SERPINA1 – Alpha-1-antitrypsin, Sus scrofa [P50447]

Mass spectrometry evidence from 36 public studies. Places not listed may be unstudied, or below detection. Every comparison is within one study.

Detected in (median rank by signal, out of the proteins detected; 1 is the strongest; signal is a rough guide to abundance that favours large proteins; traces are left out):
* blood plasma [#23 of 1000 (1 study)]
* cerebrospinal fluid [#26 of 740 (1 study)]
* ileal contents [#19 of 270 (1 study)]
* blood serum [#22 of 320 (1 study)]
* longissimus dorsi muscle [#170 of 5100 (1 study)]
* right atrium [#200 of 5200 (1 study)]
* breast [#130 of 2200 (1 study)]
* left atrium [#290 of 5200 (1 study)]
* lung upper lobe [#240 of 2900 (1 study)]
* lung [#300 of 4200 (2 studies, 120 to 470)]
* right ventricle [#330 of 5000 (1 study)]
* maxillary alveolar bone [#96 of 430 (1 study)]
* lung [#360 of 4600 (1 study)]
* left ventricle [#390 of 5000 (1 study)]
* mandibular alveolar bone [#120 of 400 (1 study)]
* stomach pylorus [#330 of 3000 (1 study)]
* lung lower lobe [#350 of 3200 (1 study)]
* feces (microbial community with Sus scrofa domesticus) [#88 of 160 (1 study)]
* skeletal muscle (upper arm) [#280 of 1600 (1 study)]
* vocal fold [#280 of 1600 (1 study)]
* skeletal muscle (thigh) [#300 of 1700 (1 study)]
* proximal colon [#460 of 3500 (1 study)]
* pancreas [#660 of 6500 (2 studies, 400 to 920)]
* skeletal muscle [#370 of 1800 (4 studies, 240 to 540)]
* heart [#340 of 1400 (1 study)]
* heart left ventricle [#490 of 2400 (2 studies, 480 to 510)]
* small intestine submucosa [#370 of 1300 (1 study)]
* liver [#650 of 3700 (2 studies, 570 to 720)]
* fermented sausage (Sus scrofa with Lactococcus lactis) [#550 of 1900 (1 study)]
* duodenum [#790 of 3500 (1 study)]
* triceps brachii muscle [#420 of 950 (1 study)]
* heart [#570 of 1700 (3 studies, 310 to 570)]
* stomach fundus [#730 of 2400 (1 study)]
* biceps femoris muscle [#480 of 910 (1 study)]
* skeletal muscle [#480 of 780 (1 study)]
* pituitary gland [#1400 of 6400 (1 study)]
* adenohypophysis [#930 of 2600 (1 study)]
* distal colon [#1100 of 3200 (1 study)]
* ileum [#1200 of 3300 (1 study)]
* artery [#1000 of 2100 (1 study)]
* cecum [#1400 of 3500 (1 study)]
* endometrium [#2000 of 5100 (1 study)]
* jejunum [#2200 of 3500 (1 study)]

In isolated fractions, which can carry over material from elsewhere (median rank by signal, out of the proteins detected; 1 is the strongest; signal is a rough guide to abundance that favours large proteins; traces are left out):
* wastewater, soluble fraction (Homo sapiens with Sus scrofa with Gallus gallus with Bos taurus with Rattus norvegicus with Mus musculus) [#14 of 620 (1 study)]
* blood plasma, depleted of abundant proteins [#28 of 620 (2 studies, 27 to 30)]
* blood serum, depleted of abundant proteins [#49 of 390 (1 study)]

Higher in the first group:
* liver microsomes of Göttingen minipigs | postnatal day 1 vs adult | 1.6-fold (n=4)
* liver microsomes of Göttingen minipigs | gestational day 108 vs adult | 2-fold (n=4)
* skeletal muscle of domestic pigs | DMD exon 52 deletion vs wild type, 4 months old | 4.2-fold (n=4)

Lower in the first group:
* longissimus dorsi muscle of large-body Lijiang pigs | 6 months vs 0 months old, large-body Lijiang pigs | 1.8-fold (n=3)
* 0.2 µm-filtered soluble fraction of 24-h composite wastewater from the inlets of 10 wastewater treatment plants in Catalonia | July vs December sampling | 26-fold (n=10)